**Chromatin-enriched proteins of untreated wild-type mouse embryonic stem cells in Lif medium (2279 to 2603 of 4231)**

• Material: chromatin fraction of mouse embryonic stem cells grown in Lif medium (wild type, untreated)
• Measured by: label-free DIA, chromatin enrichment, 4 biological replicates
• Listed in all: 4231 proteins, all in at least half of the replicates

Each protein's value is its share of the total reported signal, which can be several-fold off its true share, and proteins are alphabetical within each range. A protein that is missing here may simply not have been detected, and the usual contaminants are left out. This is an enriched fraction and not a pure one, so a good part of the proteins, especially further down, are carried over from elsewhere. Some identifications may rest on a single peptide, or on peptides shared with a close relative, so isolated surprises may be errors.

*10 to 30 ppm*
• 2410002F23Rik (RIKEN cDNA 2410002F23 gene)
• Abcb7 (Iron-sulfur clusters transporter ABCB7, mitochondrial) [known location: mitochondrion]
• Acad9 (Complex I assembly factor ACAD9, mitochondrial) [known location: mitochondrion]
• Acadm (Medium-chain specific acyl-CoA dehydrogenase, mitochondrial) [known location: mitochondrion]
• Acot7 (Cytosolic acyl coenzyme A thioester hydrolase) [known location: cytoplasm and cytosol]
• Acsl4 (Long-chain-fatty-acid--CoA ligase 4) [known location: mitochondrion and peroxisome]
• Actr2 (Actin-related protein 2) [known location: cytoplasm and cytoskeleton]
• Actr5 (Actin-related protein 5) [known location: nucleus]
• Adar (Double-stranded RNA-specific adenosine deaminase) [known location: cytoplasm and nucleus]
• Adss2 (Adenylosuccinate synthetase isozyme 2) [known location: cytoplasm and mitochondrion]
• Aebp2 (Zinc finger protein AEBP2) [known location: nucleus]
• Aifm1 (Apoptosis-inducing factor 1, mitochondrial) [known location: mitochondrion and cytoplasm]
• Airim (AFG2-interacting ribosome maturation factor) [known location: nucleus and cytoplasm]
• Ak1 (Adenylate kinase isoenzyme 1) [known location: cytoplasm]
• Aldh1a7 (Aldehyde dehydrogenase, cytosolic 1) [known location: cytoplasm]
• Ank2 (Ankyrin-2) [known location: cytoplasm and cytoskeleton]
• Ankrd44 (Serine/threonine-protein phosphatase 6 regulatory ankyrin repeat subunit B)
• Anxa11 (Annexin A11) [known location: cytoplasm and melanosome]
• Anxa6 (Annexin A6) [known location: cytoplasm and melanosome]
• Ap1m2 (AP-1 complex subunit mu-2) [known location: Golgi and cytoplasmic vesicle]
• Aprt (Adenine phosphoribosyltransferase) [known location: cytoplasm]
• Arf6 (ADP-ribosylation factor 6) [known location: cytoplasm and cytosol]
• Arfgap2 (ADP-ribosylation factor GTPase-activating protein 2) [known location: cytoplasm and Golgi]
• Arhgap1 (Rho GTPase-activating protein 1) [known location: cytoplasm]
• Arhgap32 (Rho GTPase-activating protein 32) [known location: postsynaptic density and cell projection]
• Arhgef2 (Rho guanine nucleotide exchange factor 2) [known location: cytoplasm and cytoskeleton]
• Arid3a (AT-rich interactive domain-containing protein 3A) [known location: nucleus and cytoplasm]
• Arpc1b (Actin-related protein 2/3 complex subunit 1B) [known location: cytoplasm and cytoskeleton]
• Arpc5l (Actin-related protein 2/3 complex subunit 5-like protein) [known location: cytoplasm and cytoskeleton]
• Asph (Aspartyl/asparaginyl beta-hydroxylase) [known location: endoplasmic reticulum and sarcoplasmic reticulum membrane]
• Asxl2 (Putative Polycomb group protein ASXL2) [known location: nucleus]
• Atn1 (Atrophin-1) [known location: cytoplasm and perinuclear region]
• Atp13a1 (Endoplasmic reticulum transmembrane helix translocase) [known location: endoplasmic reticulum]
• Atp5f1d (ATP synthase F(1) complex subunit delta, mitochondrial) [known location: mitochondrion]
• Atp5mf (ATP synthase F(0) complex subunit f, mitochondrial) [known location: mitochondrion]
• Atp6v0a1 (V-type proton ATPase 116 kDa subunit a 1) [known location: cytoplasmic vesicle and clathrin-coated vesicle membrane]
• Atp6v1e1 (V-type proton ATPase subunit E 1) [known location: apical cell membrane and cytoplasmic vesicle]
• Atp6v1h (V-type proton ATPase subunit H) [known location: cytoplasmic vesicle and clathrin-coated vesicle membrane]
• Bicral (BRD4-interacting chromatin-remodeling complex-associated protein-like)
• Brms1l (Breast cancer metastasis-suppressor 1-like protein) [known location: nucleus]
• Bsg (Basigin) [known location: cell membrane and photoreceptor inner segment]
• Cacna1a (Voltage-dependent P/Q-type calcium channel subunit alpha-1A) [known location: cell membrane]
• Cbr3 (Carbonyl reductase [NADPH] 3) [known location: cytoplasm]
• Ccdc14 (Coiled-coil domain-containing protein 14) [known location: cytoplasm and cytoskeleton]
• Ccdc174 (Coiled-coil domain-containing protein 174) [known location: nucleus]
• Ccp110 (Centriolar coiled-coil protein of 110 kDa) [known location: cytoplasm and cytoskeleton]
• Cd2ap (CD2-associated protein) [known location: cytoplasm and cytoskeleton]
• Cdc34 (Ubiquitin-conjugating enzyme E2 R1) [known location: cytoplasm and nucleus]
• Cdk5rap3 (CDK5 regulatory subunit-associated protein 3) [known location: endoplasmic reticulum and cytoplasm]
• Celf1 (CUGBP Elav-like family member 1) [known location: nucleus and cytoplasm]
• Cenpb (Major centromere autoantigen B) [known location: nucleus and chromosome]
• Cenpe (Centromere-associated protein E) [known location: cytoplasm and cytoskeleton]
• Cep131 (Centrosomal protein of 131 kDa) [known location: cytoplasm and cytoskeleton]
• Cep152 (Centrosomal protein of 152 kDa) [known location: cytoplasm and cytoskeleton]
• Cep164 (Centrosomal protein of 164 kDa) [known location: cytoplasm and cytoskeleton]
• Cluh (Clustered mitochondria protein homolog) [known location: cytoplasm and cytoplasmic granule]
• Cndp2 (Cytosolic non-specific dipeptidase) [known location: cytoplasm]
• Cnn3 (Calponin-3)
• Col1a1 (Collagen alpha-1(I) chain) [known location: secreted and extracellular space]
• Cops3 (COP9 signalosome complex subunit 3) [known location: cytoplasm and nucleus]
• Cops4 (COP9 signalosome complex subunit 4) [known location: cytoplasm and nucleus]
• Coq6 (Ubiquinone biosynthesis monooxygenase COQ6, mitochondrial) [known location: mitochondrion and Golgi]
• Ctsd (Cathepsin D) [known location: lysosome and melanosome]
• Cxxc1 (CXXC-type zinc finger protein 1) [known location: nucleus]
• Cyth2/Cyth1 (Cytohesin-2) [known location: cell membrane and cytoplasm]
• Dcaf17 (DDB1- and CUL4-associated factor 17) [known location: membrane and nucleus]
• Dcp2 (m7GpppN-mRNA hydrolase) [known location: cytoplasm and p-body]
• Dctn1 (Dynactin subunit 1) [known location: cytoplasm and cytoskeleton]
• Ddah2 (Putative hydrolase DDAH2) [known location: cytoplasm and mitochondrion]
• Ddx55 (ATP-dependent RNA helicase DDX55) [known location: nucleus and nucleoplasm]
• Decr2 (Peroxisomal 2,4-dienoyl-CoA reductase [(3E)-enoyl-CoA-producing]) [known location: peroxisome]
• Depdc1b (DEP domain-containing protein 1B)
• Dmrt1 (Doublesex- and mab-3-related transcription factor 1) [known location: nucleus]
• Dnah7c (Dynein axonemal heavy chain 7)
• Dnajc2 (DnaJ homolog subfamily C member 2) [known location: nucleus and cytoplasm]
• Dnajc8 (DnaJ homolog subfamily C member 8) [known location: nucleus]
• Dohh (Deoxyhypusine hydroxylase)
• Dsg2 (Desmoglein-2) [known location: cell membrane and cell junction]
• Dsn1 (Kinetochore-associated protein DSN1 homolog) [known location: nucleus and chromosome]
• Dync1li1 (Cytoplasmic dynein 1 light intermediate chain 1) [known location: cytoplasm and chromosome]
• Edf1 (Endothelial differentiation-related factor 1) [known location: cytoplasm and nucleus]
• Eefsec (Selenocysteine-specific elongation factor) [known location: cytoplasm and nucleus]
• Efl1 (Elongation factor-like GTPase 1)
• Ehd4 (EH domain-containing protein 4) [known location: early endosome membrane and recycling endosome membrane]
• Eif3g (Eukaryotic translation initiation factor 3 subunit G) [known location: cytoplasm and nucleus]
• Elac2 (Zinc phosphodiesterase ELAC protein 2) [known location: mitochondrion and nucleus]
• Enoph1 (Enolase-phosphatase E1) [known location: cytoplasm and nucleus]
• Ep300 (Histone acetyltransferase p300) [known location: cytoplasm and nucleus]
• Ercc4 (DNA repair endonuclease XPF) [known location: nucleus and chromosome]
• Exosc3 (Exosome complex component RRP40) [known location: cytoplasm and nucleus]
• Ezh1 (Histone-lysine N-methyltransferase EZH1) [known location: nucleus]
• Ezhip (EZH inhibitory protein) [known location: nucleus and cytoplasm]
• Fam120b (Constitutive coactivator of peroxisome proliferator-activated receptor gamma) [known location: nucleus]
• Fam50a (Protein FAM50A) [known location: nucleus]
• Fam98a (Protein FAM98A)
• Fancd2 (Fanconi anemia group D2 protein homolog) [known location: nucleus]
• Fbxo11 (F-box protein 11)
• Fen1 (Flap endonuclease 1) [known location: nucleus and nucleolus]
• Flii (Protein flightless-1 homolog) [known location: nucleus and cytoplasm]
• Fmo5 (Flavin-containing monooxygenase 5) [known location: microsome membrane and endoplasmic reticulum]
• Fnta (Protein farnesyltransferase/geranylgeranyltransferase type-1 subunit alpha)
• Fpgs (Folylpolyglutamate synthase, mitochondrial) [known location: mitochondrion and cytoplasm]
• Gcc1 (GRIP and coiled-coil domain-containing protein 1) [known location: cytoplasm and Golgi]
• Gnas (Guanine nucleotide-binding protein G(s) subunit alpha isoforms short) [known location: cell membrane]
• Golgb1 (Golgin B1)
• Gpkow (G-patch domain and KOW motifs-containing protein) [known location: nucleus]
• Gpn1 (GPN-loop GTPase 1) [known location: cytoplasm and nucleus]
• Gpx1 (Glutathione peroxidase 1) [known location: cytoplasm and mitochondrion]
• Grhl2 (Grainyhead-like protein 2 homolog) [known location: nucleus and membrane]
• Gspt1 (Eukaryotic peptide chain release factor GTP-binding subunit ERF3A)
• H2ac4/H2ac6/H2ac7/… (Histone H2A type 1-B) [known location: nucleus and chromosome]
• Hacd3 (Very-long-chain (3R)-3-hydroxyacyl-CoA dehydratase 3) [known location: endoplasmic reticulum]
• Haspin (Serine/threonine-protein kinase haspin) [known location: nucleus and chromosome]
• Haus5 (HAUS augmin-like complex subunit 5) [known location: cytoplasm and cytoskeleton]
• Hectd4 (HECT domain E3 ubiquitin protein ligase 4)
• Htatsf1 (17S U2 SnRNP complex component HTATSF1) [known location: nucleus and chromosome]
• Idh1 (Isocitrate dehydrogenase [NADP] cytoplasmic) [known location: cytoplasm and cytosol]
• Idh3a (Isocitrate dehydrogenase [NAD] subunit alpha, mitochondrial) [known location: mitochondrion]
• Ifrd2 (Interferon-related developmental regulator 2)
• Ino80b (INO80 complex subunit B) [known location: nucleus and nucleolus]
• Ipo11 (Importin-11) [known location: cytoplasm and nucleus]
• Ipo8 (Importin-8) [known location: cytoplasm and nucleus]
• Iqgap3 (IQ motif containing GTPase activating protein 3)
• Jade2 (E3 ubiquitin-protein ligase Jade-2)
• Jcad (Junctional cadherin 5-associated protein) [known location: cell junction and adherens junction]
• Kat14 (Cysteine-rich protein 2-binding protein) [known location: nucleus and cytoplasm]
• Kdm3a (Lysine-specific demethylase 3A) [known location: cytoplasm and nucleus]
• Kdm7a (Lysine-specific demethylase 7A) [known location: nucleus]
• Kif3a (Kinesin-like protein KIF3A) [known location: cytoplasm and cytoskeleton]
• Klc2 (Kinesin light chain 2) [known location: cytoplasm and cytoskeleton]
• Klf10 (Krueppel-like factor 10) [known location: nucleus]
• Kmt2c (Histone-lysine N-methyltransferase 2C) [known location: nucleus]
• Kmt5b (Histone-lysine N-methyltransferase KMT5B) [known location: nucleus and chromosome]
• Lamb1 (Laminin subunit beta-1) [known location: secreted and extracellular space]
• Llgl2 (LLGL scribble cell polarity complex component 2) [known location: cytoplasm]
• Lpcat1 (Lysophosphatidylcholine acyltransferase 1) [known location: endoplasmic reticulum and Golgi]
• Lrif1 (Ligand-dependent nuclear receptor-interacting factor 1) [known location: chromosome and nucleus]
• Lrrc47 (Leucine-rich repeat-containing protein 47)
• Lsm14a (Protein LSM14 homolog A) [known location: cytoplasm and p-body]
• Lyz1 (Lysozyme C-1) [known location: secreted]
• Map1s (Microtubule-associated protein 1S) [known location: nucleus and cytoplasm]
• Mapk14 (Mitogen-activated protein kinase 14) [known location: cytoplasm and nucleus]
• Mat2b (Methionine adenosyltransferase 2 subunit beta)
• Maz (Myc-associated zinc finger protein) [known location: nucleus]
• Mbd4 (Methyl-CpG-binding domain protein 4) [known location: nucleus]
• Mcph1 (Microcephalin) [known location: cytoplasm and cytoskeleton]
• Med27 (Mediator of RNA polymerase II transcription subunit 27) [known location: nucleus]
• Med4 (Mediator of RNA polymerase II transcription subunit 4) [known location: nucleus]
• Mef2d (Myocyte-specific enhancer factor 2D) [known location: nucleus]
• Mei1 (Meiosis inhibitor protein 1)
• Mepce (7SK snRNA methylphosphate capping enzyme) [known location: nucleus]
• Metap2 (Methionine aminopeptidase 2) [known location: cytoplasm]
• Mettl14 (N(6)-adenosine-methyltransferase non-catalytic subunit METTL14) [known location: nucleus]
• Mettl18 (Histidine protein methyltransferase 1 homolog) [known location: cytoplasm and cytosol]
• Mideas (Mitotic deacetylase associated SANT domain protein)
• Mier3 (Mesoderm induction early response protein 3) [known location: nucleus]
• Misp (Mitotic interactor and substrate of PLK1) [known location: cell junction and focal adhesion]
• Mms22l (Protein MMS22-like) [known location: nucleus and chromosome]
• Mnt (Max-binding protein MNT) [known location: nucleus]
• Mogs (Mannosyl-oligosaccharide glucosidase) [known location: endoplasmic reticulum]
• Mrps23 (Small ribosomal subunit protein mS23) [known location: mitochondrion]
• Mrps28 (Small ribosomal subunit protein bS1m) [known location: mitochondrion]
• Mrps30 (Large ribosomal subunit protein mL65) [known location: mitochondrion]
• Mrps7 (Small ribosomal subunit protein uS7m) [known location: mitochondrion]
• Msi1 (RNA-binding protein Musashi homolog 1) [known location: cytoplasm and nucleus]
• Msl1 (Male-specific lethal 1 homolog) [known location: nucleus and nucleoplasm]
• Mtbp (Mdm2-binding protein)
• Mtfr1 (Mitochondrial fission regulator 1) [known location: mitochondrion]
• Mtor (Serine/threonine-protein kinase mTOR) [known location: lysosome and endoplasmic reticulum]
• Mtss1 (Protein MTSS 1) [known location: cytoplasm and cytoskeleton]
• Mvp (Major vault protein) [known location: cytoplasm and nucleus]
• Myo16 (Unconventional myosin-XVI) [known location: cytoplasm]
• Myo19 (Unconventional myosin-XIX) [known location: mitochondrion and cytoplasm]
• Myo3b (Myosin-IIIb) [known location: cytoplasm and cytoskeleton]
• N4bp1 (NEDD4-binding protein 1) [known location: cytoplasm and cytosol]
• N4bp2l2 (NEDD4-binding protein 2-like 2)
• Naf1 (H/ACA ribonucleoprotein complex non-core subunit NAF1) [known location: cytoplasm and nucleus]
• Nav2 (Neuron navigator 2)
• Ndufa10 (NADH dehydrogenase [ubiquinone] 1 alpha subcomplex subunit 10, mitochondrial) [known location: mitochondrion]
• Ndufs7 (NADH dehydrogenase [ubiquinone] iron-sulfur protein 7, mitochondrial) [known location: mitochondrion]
• Nefm (Neurofilament medium polypeptide) [known location: cytoplasm and cytoskeleton]
• Neil1 (Endonuclease 8-like 1) [known location: cytoplasm and cytoskeleton]
• Nelfa (Negative elongation factor A) [known location: nucleus]
• Net1 (Neuroepithelial cell-transforming gene 1 protein) [known location: cytoplasm and nucleus]
• Nme7 (Nucleoside diphosphate kinase homolog 7) [known location: cytoplasm and cytoskeleton]
• Nmral1 (NmrA-like family domain-containing protein 1) [known location: cytoplasm and perinuclear region]
• Nostrin (Nostrin) [known location: cell membrane and cytoplasmic vesicle]
• Npat (Protein NPAT) [known location: nucleus]
• Nprl3 (GATOR1 complex protein NPRL3) [known location: lysosome]
• Nr5a2 (Nuclear receptor subfamily 5 group A member 2) [known location: nucleus and chromosome]
• Nrm (Nurim) [known location: nucleus]
• Ntmt1 (N-terminal Xaa-Pro-Lys N-methyltransferase 1) [known location: nucleus]
• Ooep (Oocyte-expressed protein homolog) [known location: cytoplasm and nucleus]
• Pafah1b1 (Platelet-activating factor acetylhydrolase IB subunit beta) [known location: cytoplasm and cytoskeleton]
• Pard3 (Partitioning defective 3 homolog) [known location: cytoplasm and endomembrane system]
• Pbk (Lymphokine-activated killer T-cell-originated protein kinase)
• Pclaf (PCNA-associated factor) [known location: nucleus and cytoplasm]
• Pdf (Peptide deformylase, mitochondrial) [known location: mitochondrion]
• Peg3 (Paternally-expressed gene 3 protein) [known location: nucleus and cytoplasm]
• Pgd (6-phosphogluconate dehydrogenase, decarboxylating) [known location: cytoplasm]
• Pi4k2a (Phosphatidylinositol 4-kinase type 2-alpha) [known location: Golgi and membrane raft]
• Pih1d1 (PIH1 domain-containing protein 1) [known location: nucleus]
• Pik3r4 (Phosphoinositide 3-kinase regulatory subunit 4) [known location: late endosome and cytoplasmic vesicle]
• Pitpna (Phosphatidylinositol transfer protein alpha isoform) [known location: cytoplasm and nucleus]
• Plxna1 (Plexin-A1) [known location: cell membrane]
• Pmf1 (Polyamine-modulated factor 1) [known location: nucleus and chromosome]
• Pola2 (DNA polymerase alpha subunit B) [known location: nucleus]
• Pold2 (DNA polymerase delta subunit 2) [known location: nucleus]
• Poldip2 (Polymerase delta-interacting protein 2) [known location: mitochondrion and nucleus]
• Pole2 (DNA polymerase epsilon subunit 2) [known location: nucleus]
• Polr2d (DNA-directed RNA polymerase II subunit RPB4) [known location: nucleus]
• Polr3d (DNA-directed RNA polymerase III subunit RPC4) [known location: nucleus]
• Ppfibp1 (Liprin-beta-1) [known location: cytoplasm and cell cortex]
• Pphln1-ps1 (Periphilin-1 C-terminal domain-containing protein)
• Ppip5k2 (Inositol hexakisphosphate and diphosphoinositol-pentakisphosphate kinase 2) [known location: cytoplasm and cytosol]
• Ppox (Protoporphyrinogen oxidase) [known location: mitochondrion]
• Ppp1r12c (Protein phosphatase 1 regulatory subunit 12C) [known location: cytoplasm and cytoskeleton]
• Ppp2r2d (Serine/threonine-protein phosphatase 2A 55 kDa regulatory subunit B delta isoform) [known location: cytoplasm]
• Ppp2r5c (Serine/threonine-protein phosphatase 2A 56 kDa regulatory subunit gamma isoform) [known location: nucleus and chromosome]
• Ppp2r5d (Serine/threonine-protein phosphatase 2A 56 kDa regulatory subunit)
• Ppp6r3 (Serine/threonine-protein phosphatase 6 regulatory subunit 3) [known location: cytoplasm and nucleus]
• Prps1 (Ribose-phosphate pyrophosphokinase 1)
• Prune1 (Exopolyphosphatase PRUNE1) [known location: cytoplasm and nucleus]
• Psmc1 (26S proteasome regulatory subunit 4) [known location: cytoplasm and nucleus]
• Psmc3ip (Homologous-pairing protein 2 homolog) [known location: nucleus]
• Psmd14 (26S proteasome non-ATPase regulatory subunit 14)
• Psme4 (Proteasome activator complex subunit 4) [known location: cytoplasm and cytosol]
• Ptpn2 (Tyrosine-protein phosphatase non-receptor type 2) [known location: endoplasmic reticulum and nucleus]
• Rab18 (Ras-related protein Rab-18) [known location: endoplasmic reticulum and Golgi]
• Rad23b (UV excision repair protein RAD23 homolog B) [known location: nucleus and cytoplasm]
• Ranbp10 (Ran-binding protein 10) [known location: cytoplasm and nucleus]
• Rcor1 (REST corepressor 1) [known location: nucleus]
• Recql5 (ATP-dependent DNA helicase Q5) [known location: nucleus and nucleoplasm]
• Riok2 (Serine/threonine-protein kinase RIO2) [known location: cytoplasm]
• Rnf40 (E3 ubiquitin-protein ligase BRE1B) [known location: nucleus]
• Rnf6 (E3 ubiquitin-protein ligase RNF6) [known location: nucleus and cytoplasm]
• Rnmt (mRNA cap guanine-N(7) methyltransferase) [known location: nucleus]
• Rpl29 (Large ribosomal subunit protein eL29) [known location: cytoplasm]
• Rps24 (Small ribosomal subunit protein eS24) [known location: cytoplasm and nucleus]
• Rps26 (Small ribosomal subunit protein eS26) [known location: cytoplasm and cytosol]
• Rps6ka1 (Ribosomal protein S6 kinase alpha-1) [known location: nucleus and cytoplasm]
• Rptor (Regulatory-associated protein of mTOR) [known location: cytoplasm and lysosome]
• Rsrc1 (Serine/Arginine-related protein 53) [known location: nucleus and cytoplasm]
• Rtn4 (Reticulon-4) [known location: endoplasmic reticulum and cell membrane]
• Rybp (RING1 and YY1-binding protein) [known location: nucleus and cytoplasm]
• Sae1 (SUMO-activating enzyme subunit 1) [known location: nucleus]
• Sall3 (Sal-like protein 3) [known location: nucleus]
• Sar1a (Small COPII coat GTPase SAR1A) [known location: endoplasmic reticulum and Golgi]
• Satb1 (DNA-binding protein SATB1) [known location: nucleus and pml body]
• Scai (Protein SCAI) [known location: membrane and nucleus]
• Scrib (Protein scribble homolog) [known location: cell membrane and cell junction]
• Sde2 (Splicing regulator SDE2) [known location: nucleus and cytoplasm]
• Sdha (Succinate dehydrogenase [ubiquinone] flavoprotein subunit, mitochondrial) [known location: mitochondrion]
• Sdhb (Succinate dehydrogenase [ubiquinone] iron-sulfur subunit, mitochondrial) [known location: mitochondrion]
• Septin2 (Septin-2) [known location: cytoplasm and cytoskeleton]
• Setd1a (Histone-lysine N-methyltransferase SETD1A) [known location: nucleus and chromosome]
• Setdb2 (Histone-lysine N-methyltransferase SETDB2) [known location: nucleus and chromosome]
• Sgpl1 (Sphingosine-1-phosphate lyase 1) [known location: endoplasmic reticulum]
• Shroom3 (Protein Shroom3) [known location: cell junction and adherens junction]
• Slc25a3 (Solute carrier family 25 member 3) [known location: mitochondrion]
• Slf2 (SMC5-SMC6 complex localization factor protein 2) [known location: nucleus and pml body]
• Smok2b/Smok2a (Sperm motility kinase 2B)
• Smtn (Smoothelin) [known location: cytoplasm and cytoskeleton]
• Snap47 (Synaptosomal-associated protein 47) [known location: endomembrane system and cytoplasm]
• Snrnp48 (U11/U12 small nuclear ribonucleoprotein 48 kDa protein) [known location: nucleus]
• Spast (Spastin) [known location: membrane and endoplasmic reticulum]
• Spta1 (Spectrin alpha chain, erythrocytic 1) [known location: cytoplasm and cytoskeleton]
• Srp14 (Signal recognition particle 14 kDa protein) [known location: cytoplasm]
• Srsf4 (Serine/arginine-rich splicing factor 4) [known location: nucleus]
• Suclg2 (Succinate--CoA ligase [GDP-forming] subunit beta, mitochondrial) [known location: mitochondrion]
• Sugp2 (SURP and G-patch domain-containing protein 2) [known location: nucleus]
• Tada2b (Transcriptional adaptor 2B)
• Tada3 (Transcriptional adapter 3) [known location: nucleus]
• Taf1a (TATA box-binding protein-associated factor RNA polymerase I subunit A) [known location: nucleus and nucleolus]
• Taf4 (TATA-box binding protein associated factor 4)
• Taf9 (Transcription initiation factor TFIID subunit 9) [known location: nucleus]
• Tbc1d10a (TBC1 domain family member 10A) [known location: cell projection and microvillus]
• Tbc1d15 (TBC1 domain family member 15) [known location: cytoplasm]
• Tbcd (Tubulin-specific chaperone D) [known location: cell junction and tight junction]
• Tcea1 (Transcription elongation factor A protein 1) [known location: nucleus]
• Tead1 (Transcriptional enhancer factor TEF-1) [known location: nucleus]
• Terf2ip (Telomeric repeat-binding factor 2-interacting protein 1) [known location: nucleus and cytoplasm]
• Tfrc (Transferrin receptor protein 1) [known location: cell membrane and melanosome]
• Thada (tRNA (32-2'-O)-methyltransferase regulator THADA)
• Thap11 (THAP domain-containing protein 11) [known location: nucleus and cytoplasm]
• Them6 (Protein THEM6) [known location: secreted]
• Thumpd3 (tRNA (guanine(6)-N(2))-methyltransferase THUMP3) [known location: cytoplasm]
• Thyn1 (Thymocyte nuclear protein 1) [known location: nucleus]
• Timm21 (Mitochondrial import inner membrane translocase subunit Tim21) [known location: mitochondrion]
• Tkt (Transketolase)
• Tmco1 (Calcium load-activated calcium channel) [known location: endoplasmic reticulum and Golgi]
• Tmem131 (Transmembrane protein 131) [known location: membrane]
• Tmem160 (Transmembrane protein 160) [known location: mitochondrion]
• Tnpo3 (Transportin-3) [known location: nucleus and cytoplasm]
• Tns1 (Tensin-1) [known location: cell surface and cell junction]
• Tomm34 (Mitochondrial import receptor subunit TOM34) [known location: cytoplasm and mitochondrion]
• Trim39 (E3 ubiquitin-protein ligase TRIM39) [known location: cytoplasm and cytosol]
• Triobp (TRIO and F-actin-binding protein) [known location: nucleus and cytoplasm]
• Txnl4a (Thioredoxin-like protein 4A) [known location: nucleus]
• Ube2k (Ubiquitin-conjugating enzyme E2 K) [known location: cytoplasm]
• Ube2l3 (Ubiquitin-conjugating enzyme E2 L3) [known location: nucleus and cytoplasm]
• Ubxn1 (UBX domain-containing protein 1) [known location: cytoplasm]
• Uhrf2 (E3 ubiquitin-protein ligase UHRF2) [known location: nucleus and chromosome]
• Uqcc1 (Ubiquinol-cytochrome c reductase complex assembly factor 1) [known location: mitochondrion and cytoplasmic vesicle]
• Usp14 (Ubiquitin carboxyl-terminal hydrolase 14) [known location: cytoplasm and cell membrane]
• Vps36 (Vacuolar protein-sorting-associated protein 36) [known location: cytoplasm and endosome]
• Wdhd1 (WD repeat and HMG-box DNA-binding protein 1) [known location: nucleus and nucleoplasm]
• Wipi2 (WD repeat domain phosphoinositide-interacting protein 2) [known location: preautophagosomal structure membrane]
• Xpo7 (Exportin-7) [known location: cytoplasm and nucleus]
• Yif1b (Protein YIF1B) [known location: endoplasmic reticulum and Golgi]
• Ythdc2 (3'-5' RNA helicase YTHDC2) [known location: cytoplasm and perinuclear region]
• Zbtb11 (Zinc finger and BTB domain-containing protein 11) [known location: nucleus and nucleolus]
• Zbtb9 (Zinc finger and BTB domain-containing protein 9) [known location: nucleus]
• Zc3hc1 (Zinc finger C3HC-type protein 1) [known location: nucleus]
• Zfp407 (Zinc finger protein 407)
• Zfp644 (Zinc finger protein 644)
• Zfp809 (Zinc finger protein 809) [known location: nucleus]
• Zfp984 (Zinc finger protein 984)
• Zglp1 (GATA-type zinc finger protein 1) [known location: nucleus]
• Znf185 (Zinc finger protein 185) [known location: cytoplasm and cytoskeleton]
• Znf318 (Zinc finger protein 318) [known location: nucleus]
• Znf48 (Zinc finger protein 48) [known location: nucleus]
• Znf668 (Zinc finger protein 668) [known location: nucleus]
• Zscan25 (Zinc finger and SCAN domain containing 25)
• Zscan4f (Zinc finger and SCAN domain containing protein 4F) [known location: nucleus and chromosome]